# PAPOLB (Poly(A) polymerase beta), Homo sapiens

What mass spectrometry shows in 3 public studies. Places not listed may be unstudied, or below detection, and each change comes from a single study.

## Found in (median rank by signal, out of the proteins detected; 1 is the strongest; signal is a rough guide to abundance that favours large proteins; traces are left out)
* MO3.13 cells; #720 of 2000 (1 study)
* ventricular zone; #1200 of 2600 (1 study)
* cortical plate; #1400 of 2600 (1 study)
* medulloblastoma; #3500 of 7200 (1 study)